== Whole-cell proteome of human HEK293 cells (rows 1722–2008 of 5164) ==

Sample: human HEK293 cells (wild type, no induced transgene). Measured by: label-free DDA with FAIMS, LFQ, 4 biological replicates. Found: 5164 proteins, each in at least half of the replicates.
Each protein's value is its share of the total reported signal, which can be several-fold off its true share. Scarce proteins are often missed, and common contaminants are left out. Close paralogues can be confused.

SAP30-binding protein (SAP30BP): 96 ppm; Nucleoporin Nup37 (NUP37): 96 ppm; Eukaryotic translation initiation factor 2A (EIF2A): 96 ppm; RecQ-like DNA helicase BLM (BLM): 95 ppm; Plastin-1 (PLS1): 95 ppm; Zinc finger RNA-binding protein (ZFR): 95 ppm; Rab11 family-interacting protein 1 (RAB11FIP1): 95 ppm; RNA-binding protein FXR1 (FXR1): 95 ppm; Bridge-like lipid transfer protein family member 3A (BLTP3A): 95 ppm; F-box-like/WD repeat-containing protein TBL1XR1 (TBL1XR1/TBL1X): 95 ppm; Ubiquitin carboxyl-terminal hydrolase 9X (USP9X): 95 ppm; Tudor domain-containing protein 7 (TDRD7): 95 ppm; PITH domain-containing protein 1 (PITHD1): 95 ppm.
Microtubule-actin cross-linking factor 1, isoforms 1/2/3/4/5 (MACF1): 95 ppm; Coatomer subunit zeta-1 (COPZ1): 95 ppm; Isopentenyl-diphosphate Delta-isomerase 1 (IDI1): 95 ppm; Isocitrate dehydrogenase [NADP] cytoplasmic (IDH1): 95 ppm; Replication protein A 14 kDa subunit (RPA3): 94 ppm; E3 ubiquitin-protein ligase TTC3 (TTC3): 94 ppm; Polyribonucleotide nucleotidyltransferase 1, mitochondrial (PNPT1): 94 ppm; Transgelin-2 (TAGLN2): 94 ppm; Pre-mRNA-splicing factor SYF2 (SYF2): 94 ppm; Cyclin-K (CCNK): 94 ppm; Fanconi anemia group D2 protein (FANCD2): 94 ppm; Ribosome-binding protein 1 (RRBP1): 94 ppm; Midasin (MDN1): 94 ppm.
ATP-dependent RNA helicase DDX24 (DDX24): 94 ppm; Ferrochelatase, mitochondrial (FECH): 94 ppm; Protein LTV1 homolog (LTV1): 94 ppm; Sorting nexin-6 (SNX6): 94 ppm; Galactokinase (GALK1): 94 ppm; U4/U6 small nuclear ribonucleoprotein Prp31 (PRPF31): 94 ppm; Thyroid receptor-interacting protein 6 (TRIP6): 94 ppm; Translation machinery-associated protein 16 (TMA16): 94 ppm; RNA-binding protein 25 (RBM25): 93 ppm; UDP-glucose 6-dehydrogenase (UGDH): 93 ppm; Heterochromatin protein 1-binding protein 3 (HP1BP3): 93 ppm; C-myc promoter-binding protein (DENND4A): 93 ppm; Sorting nexin-27 (SNX27): 93 ppm.
Glutamine--fructose-6-phosphate aminotransferase [isomerizing] 1 (GFPT1): 93 ppm; Atypical kinase COQ8A, mitochondrial (COQ8A): 93 ppm; Peripheral plasma membrane protein CASK (CASK): 93 ppm; 5'-3' exonuclease PLD3 (PLD3): 93 ppm; Cleavage and polyadenylation specificity factor subunit 2 (CPSF2): 93 ppm; Catenin delta-1 (CTNND1): 92 ppm; Pyridoxal kinase (PDXK): 92 ppm; Protein SCO2 homolog, mitochondrial (SCO2): 92 ppm; Aldehyde dehydrogenase family 16 member A1 (ALDH16A1): 92 ppm; Interferon regulatory factor 2-binding protein 1 (IRF2BP1): 92 ppm; Sec1 family domain-containing protein 1 (SCFD1): 92 ppm; 5'-nucleotidase domain-containing protein 1 (NT5DC1): 92 ppm; Survival motor neuron protein (SMN1): 92 ppm.
UDP-N-acetylhexosamine pyrophosphorylase (UAP1): 92 ppm; Nucleolar transcription factor 1 (UBTF): 92 ppm; Serine/threonine-protein kinase WNK1 (WNK1): 91 ppm; Myc-associated zinc finger protein (MAZ): 91 ppm; HBS1-like protein (HBS1L): 91 ppm; ADP-ribosylation factor-like protein 6-interacting protein 4 (ARL6IP4): 91 ppm, seen in 3 of 4; Importin-8 (IPO8): 91 ppm; Quinone oxidoreductase (CRYZ): 91 ppm; Ribosomal protein S6 kinase beta-1 (RPS6KB1): 91 ppm; Ubiquitin-conjugating enzyme E2 G1 (UBE2G1): 91 ppm; Na(+)/H(+) exchange regulatory cofactor NHE-RF1 (NHERF1): 91 ppm; Nucleobindin-2 (NUCB2): 91 ppm; Aladin (AAAS): 91 ppm.
U8 snoRNA-decapping enzyme (NUDT16): 91 ppm, seen in 3 of 4; Syntaxin-12 (STX12): 91 ppm; Fermitin family homolog 2 (FERMT2): 91 ppm; E3 ubiquitin-protein ligase UBR4 (UBR4): 91 ppm; Parafibromin (CDC73): 91 ppm; Oxysterol-binding protein 1 (OSBP): 91 ppm; Alpha-adducin (ADD1): 91 ppm; Eukaryotic translation elongation factor 1 epsilon-1 (EEF1E1): 91 ppm; Sorting nexin-2 (SNX2): 90 ppm; Nucleoporin p54 (NUP54): 90 ppm; Adrenodoxin, mitochondrial (FDX1): 90 ppm; CD276 antigen (CD276): 90 ppm; Pterin-4-alpha-carbinolamine dehydratase (PCBD1): 90 ppm.
Cleavage stimulation factor subunit 3 (CSTF3): 90 ppm; NF-kappa-B-repressing factor (NKRF): 90 ppm; Small ribosomal subunit protein mS39 (PTCD3): 90 ppm; Delta(24)-sterol reductase (DHCR24): 90 ppm; Aspartyl aminopeptidase (DNPEP): 90 ppm; Chromodomain-helicase-DNA-binding protein 3 (CHD3): 90 ppm; A-kinase anchor protein 9 (AKAP9): 90 ppm; Alpha-soluble NSF attachment protein (NAPA): 90 ppm; Prolyl 3-hydroxylase 1 (P3H1): 89 ppm; AP-2 complex subunit alpha-1 (AP2A1): 89 ppm; AMP deaminase 2 (AMPD2): 89 ppm; Fatty acid CoA ligase Acsl3 (ACSL3): 89 ppm; Dynactin subunit 6 (DCTN6): 89 ppm.
Bifunctional coenzyme A synthase (COASY): 89 ppm; Striatin-4 (STRN4): 89 ppm; DnaJ homolog subfamily C member 9 (DNAJC9): 89 ppm; SWI/SNF-related matrix-associated actin-dependent regulator of chromatin subfamily A member 4 (SMARCA4): 89 ppm; Mitochondrial potassium channel (CCDC51): 89 ppm; Fas apoptotic inhibitory molecule 1 (FAIM): 89 ppm; Protein phosphatase 3 catalytic subunit alpha (PPP3CA): 89 ppm; Signal transducer and activator of transcription 3 (STAT3): 89 ppm; ATP-binding cassette sub-family D member 3 (ABCD3): 89 ppm; Ras-related protein Rab-18 (RAB18): 89 ppm; Transportin-2 (TNPO2): 89 ppm; Large ribosomal subunit protein uL15m (MRPL15): 88 ppm; Syntaxin-7 (STX7): 88 ppm.
Lethal(2) giant larvae protein homolog 1 (LLGL1): 88 ppm; Nucleolar protein 16 (NOP16): 88 ppm; DNA polymerase alpha catalytic subunit (POLA1): 88 ppm; Tropomodulin-3 (TMOD3): 88 ppm; cAMP-dependent protein kinase type I-alpha regulatory subunit (PRKAR1A): 88 ppm; A-kinase anchor protein 8-like (AKAP8L): 88 ppm; E3 ubiquitin-protein ligase UBR5 (UBR5): 88 ppm; Secernin-1 (SCRN1): 88 ppm; Serine palmitoyltransferase 1 (SPTLC1): 87 ppm; Cilia- and flagella-associated protein 20 (CFAP20): 87 ppm; Programmed cell death protein 10 (PDCD10): 87 ppm; Serine/arginine-rich splicing factor 4 (SRSF4): 87 ppm; Signal peptidase complex subunit 2 (SPCS2): 87 ppm.
Caldesmon (CALD1): 87 ppm; Nuclear valosin-containing protein-like (NVL): 87 ppm; Ras-related protein Rab-5B (RAB5B): 87 ppm; Glutamate-rich WD repeat-containing protein 1 (GRWD1): 87 ppm; Interferon regulatory factor 2-binding protein 2 (IRF2BP2): 87 ppm; Transducin-like enhancer protein 3 (TLE3): 87 ppm; Serine/threonine-protein kinase N2 (PKN2): 87 ppm; Small ribosomal subunit protein mS34 (MRPS34): 86 ppm; COP9 signalosome complex subunit 7a (COPS7A): 86 ppm; mRNA cap guanine-N(7) methyltransferase (RNMT): 86 ppm; Unconventional myosin-Ic (MYO1C): 86 ppm; Microtubule-associated protein RP/EB family member 2 (MAPRE2): 86 ppm; Rho guanine nucleotide exchange factor 16 (ARHGEF16): 86 ppm, seen in 3 of 4.
Metastasis-associated protein MTA1 (MTA1): 86 ppm; Inosine-5'-monophosphate dehydrogenase 1 (IMPDH1): 86 ppm; CWF19-like protein 1 (CWF19L1): 86 ppm; PRA1 family protein 3 (ARL6IP5): 86 ppm; NADH-ubiquinone oxidoreductase chain 4 (MT-ND4): 86 ppm; Protein FAM162A (FAM162A): 86 ppm; Exosome complex component CSL4 (EXOSC1): 86 ppm; Beta-arrestin-2 (ARRB2): 86 ppm; Vesicle transport protein SEC20 (BNIP1): 86 ppm; Immunity-related GTPase family Q protein (IRGQ): 86 ppm; Ras GTPase-activating protein-binding protein 2 (G3BP2): 86 ppm; Translocation protein SEC62 (SEC62): 85 ppm; Spliceosome associated factor 3, U4/U6 recycling protein (SART3): 85 ppm.
Superoxide dismutase [Mn], mitochondrial (SOD2): 85 ppm; Polycomb complex protein BMI-1 (BMI1): 85 ppm, seen in 3 of 4; Ras-related protein Ral-A (RALA): 85 ppm; Lysine-rich nucleolar protein 1 (KNOP1): 85 ppm; Tropomyosin alpha-1 chain (TPM1): 85 ppm; Guanine nucleotide-binding protein G(i) subunit alpha-1 (GNAI1): 85 ppm; Cytoskeleton-associated protein 2 (CKAP2): 85 ppm; Hepatocyte growth factor-regulated tyrosine kinase substrate (HGS): 85 ppm; Kinesin light chain 2 (KLC2): 85 ppm; Chromatin assembly factor 1 subunit A (CHAF1A): 85 ppm; Kanadaptin (SLC4A1AP): 85 ppm; SUMO-conjugating enzyme UBC9 (UBE2I): 85 ppm; Ubiquitin carboxyl-terminal hydrolase 24 (USP24): 85 ppm.
Costars family protein ABRACL (ABRACL): 85 ppm; Zinc finger CCCH domain-containing protein 18 (ZC3H18): 84 ppm; Putative E3 ubiquitin-protein ligase UBR7 (UBR7): 84 ppm; Ribonucleoside-diphosphate reductase subunit M2 (RRM2): 84 ppm; CDGSH iron-sulfur domain-containing protein 2 (CISD2): 84 ppm; Ras-related protein Rab-9A (RAB9A): 84 ppm; tRNA (adenine(58)-N(1))-methyltransferase non-catalytic subunit TRM6 (TRMT6): 84 ppm; Nucleoredoxin (NXN): 84 ppm; Barrier-to-autointegration factor (BANF1): 84 ppm; FAS-associated factor 1 (FAF1): 84 ppm; Membrane-bound acylglycerophosphatidylinositol O-acyltransferase MBOAT7 (MBOAT7): 84 ppm; Spartin (SPART): 84 ppm; SR-related and CTD-associated factor 4 (SCAF4): 84 ppm.
Transcriptional repressor CTCF (CTCF): 84 ppm; Queuosine 5'-phosphate N-glycosylase/hydrolase (QNG1): 84 ppm; Rab3 GTPase-activating protein non-catalytic subunit (RAB3GAP2): 84 ppm; AP-1 complex subunit gamma-1 (AP1G1): 84 ppm; Retinol dehydrogenase 11 (RDH11): 84 ppm; Zinc finger protein 711 (ZNF711): 84 ppm; RNA binding protein fox-1 homolog 1 (RBFOX1/RBFOX2/RBFOX3): 84 ppm; Multifunctional methyltransferase subunit TRM112-like protein (TRMT112): 84 ppm; Succinate-semialdehyde dehydrogenase, mitochondrial (ALDH5A1): 84 ppm; U4/U6.U5 tri-snRNP-associated protein 1 (SART1): 84 ppm; Gamma-tubulin complex component 3 (TUBGCP3): 83 ppm; Lysophosphatidylcholine acyltransferase 1 (LPCAT1): 83 ppm; Junction plakoglobin (JUP): 83 ppm.
Probable cysteine--tRNA ligase, mitochondrial (CARS2): 83 ppm; Protein RRP5 homolog (PDCD11): 83 ppm; Huntingtin-interacting protein K (HYPK): 83 ppm; Guanine nucleotide-binding protein G(I)/G(S)/G(T) subunit beta-2 (GNB2): 83 ppm; Protein kinase C iota type (PRKCI): 83 ppm; NADPH:adrenodoxin oxidoreductase, mitochondrial (FDXR): 83 ppm; Bifunctional methylenetetrahydrofolate dehydrogenase/cyclohydrolase, mitochondrial (MTHFD2): 83 ppm; Rab GTPase-activating protein 1 (RABGAP1): 83 ppm; Inositol monophosphatase 1 (IMPA1): 83 ppm; Ribonuclease H2 subunit A (RNASEH2A): 82 ppm; Condensin complex subunit 2 (NCAPH): 82 ppm; Ribonuclease H2 subunit B (RNASEH2B): 82 ppm; Nuclear pore complex protein Nup153 (NUP153): 82 ppm.
Protein regulator of cytokinesis 1 (PRC1): 82 ppm; ELMO domain-containing protein 2 (ELMOD2): 82 ppm; Translation initiation factor eIF2B subunit epsilon (EIF2B5): 82 ppm; Palmitoyltransferase ZDHHC17 (ZDHHC17): 82 ppm, seen in 3 of 4; Cation-independent mannose-6-phosphate receptor (IGF2R): 82 ppm; Centrosomal protein of 170 kDa (CEP170): 82 ppm; Sodium-coupled neutral amino acid symporter 2 (SLC38A2): 82 ppm, seen in 3 of 4; Damage-control phosphatase ARMT1 (ARMT1): 82 ppm; High mobility group protein 20A (HMG20A): 82 ppm; Serine/threonine-protein phosphatase 6 catalytic subunit (PPP6C): 82 ppm; NADH dehydrogenase [ubiquinone] iron-sulfur protein 4, mitochondrial (NDUFS4): 82 ppm, seen in 3 of 4; Sentrin-specific protease 3 (SENP3): 82 ppm; Transcription elongation factor SPT6 (SUPT6H): 82 ppm.
Protein kinase C and casein kinase substrate in neurons protein 2 (PACSIN2): 82 ppm; Alpha-1,6-mannosylglycoprotein 6-beta-N-acetylglucosaminyltransferase A (MGAT5): 82 ppm, seen in 3 of 4; Probable RNA-binding protein EIF1AD (EIF1AD): 82 ppm; Nucleoporin SEH1 (SEH1L): 81 ppm; SLAIN motif-containing protein 1 (SLAIN1): 81 ppm; Proteasomal ubiquitin receptor ADRM1 (ADRM1): 81 ppm; Sorting and assembly machinery component 50 homolog (SAMM50): 81 ppm; Tubulin polyglutamylase complex subunit 1 (TPGS1): 81 ppm; Myelin expression factor 2 (MYEF2): 81 ppm; NEDD8-activating enzyme E1 regulatory subunit (NAE1): 81 ppm; Developmentally-regulated GTP-binding protein 2 (DRG2): 81 ppm; Cytochrome c oxidase subunit 3 (MT-CO3): 81 ppm; Kinesin-like protein KIF23 (KIF23): 81 ppm.
Rab-like protein 6 (RABL6): 81 ppm; Peptidyl-prolyl cis-trans isomerase-like 1 (PPIL1): 81 ppm; Poly(A) polymerase alpha (PAPOLA): 81 ppm; Small ribosomal subunit protein mS23 (MRPS23): 81 ppm; WD repeat-containing protein 26 (WDR26): 81 ppm; RNA-binding protein 42 (RBM42): 81 ppm; Nucleolar GTP-binding protein 2 (GNL2): 81 ppm; 3'-5' RNA helicase YTHDC2 (YTHDC2): 81 ppm; Ribosomal RNA-processing protein 7 homolog A (RRP7A): 81 ppm; Hydroxymethylglutaryl-CoA lyase, mitochondrial (HMGCL): 80 ppm; La-related protein 4B (LARP4B): 80 ppm; 1-acyl-sn-glycerol-3-phosphate acyltransferase alpha (AGPAT1): 80 ppm; RNA demethylase ALKBH5 (ALKBH5): 80 ppm.
Striatin (STRN): 80 ppm; Peroxiredoxin-5, mitochondrial (PRDX5): 80 ppm; Kinetochore protein Spc24 (SPC24): 80 ppm; 3-hydroxyisobutyryl-CoA hydrolase, mitochondrial (HIBCH): 80 ppm; NADH dehydrogenase [ubiquinone] 1 alpha subcomplex subunit 6 (NDUFA6): 80 ppm; Serine/threonine-protein phosphatase 6 regulatory subunit 3 (PPP6R3): 80 ppm; Protein transport protein Sec24B (SEC24B): 80 ppm; Ceroid-lipofuscinosis neuronal protein 6 (CLN6): 80 ppm; Ataxin-2 (ATXN2): 80 ppm; Nucleoside diphosphate kinase 3 (NME3): 80 ppm; tRNA methyltransferase 10 homolog C (TRMT10C): 80 ppm; Lymphoid-specific helicase (HELLS): 80 ppm; Cysteine and glycine-rich protein 2 (CSRP2): 80 ppm.
WD repeat-containing protein 75 (WDR75): 80 ppm; Mitochondrial chaperone BCS1 (BCS1L): 80 ppm; Haloacid dehalogenase-like hydrolase domain-containing 5 (HDHD5): 80 ppm; Nuclear pore complex protein Nup160 (NUP160): 80 ppm; CD109 antigen (CD109): 79 ppm; Signal recognition particle receptor subunit alpha (SRPRA): 79 ppm; Methylmalonate-semialdehyde/malonate-semialdehyde dehydrogenase [acylating], mitochondrial (ALDH6A1): 79 ppm; TBC1 domain family member 15 (TBC1D15): 79 ppm; Neudesin (NENF): 79 ppm; Type 1 phosphatidylinositol 4,5-bisphosphate 4-phosphatase (PIP4P1): 79 ppm; Oxysterol-binding protein-related protein 8 (OSBPL8): 79 ppm; Poly(A)-specific ribonuclease PARN (PARN): 79 ppm; Small ribosomal subunit protein mS26 (MRPS26): 79 ppm.
Histone chaperone ASF1B (ASF1B): 79 ppm; UDP-glucose:glycoprotein glucosyltransferase 1 (UGGT1): 79 ppm; Metaxin-1 (MTX1): 79 ppm; WD repeat-containing protein 3 (WDR3): 79 ppm; Adapter molecule crk (CRK): 79 ppm; Argininosuccinate synthase (ASS1): 79 ppm; Secretory carrier-associated membrane protein 2 (SCAMP2): 78 ppm; Serine/threonine-protein kinase N1 (PKN1): 78 ppm; NADPH--cytochrome P450 reductase (POR): 78 ppm; ERI1 exoribonuclease 3 (ERI3): 78 ppm; Cytokine receptor-like factor 3 (CRLF3): 78 ppm; Protein BUD31 homolog (BUD31): 78 ppm; PDZ domain-containing protein GIPC1 (GIPC1): 78 ppm.
Protein SCAF11 (SCAF11): 78 ppm; RAB7A-interacting MON1-CCZ1 complex subunit 1 (RIMOC1): 78 ppm; Tight junction protein 1 (TJP1): 78 ppm; Serine/threonine-protein phosphatase 4 catalytic subunit (PPP4C): 78 ppm; Lysine-specific demethylase 3B (KDM3B): 78 ppm; COP9 signalosome complex subunit 7b (COPS7B): 78 ppm; Cullin-4A (CUL4A): 78 ppm; Actin-related protein 2/3 complex subunit 5 (ARPC5): 78 ppm; 26S proteasome non-ATPase regulatory subunit 9 (PSMD9): 77 ppm; U3 small nucleolar ribonucleoprotein protein MPP10 (MPHOSPH10): 77 ppm; Beta-catenin-like protein 1 (CTNNBL1): 77 ppm; Mitochondrial inner membrane protein OXA1L (OXA1L): 77 ppm; Protein PRRC2A (PRRC2A): 77 ppm.
Membrane-associated guanylate kinase, WW and PDZ domain-containing protein 1 (MAGI1): 77 ppm.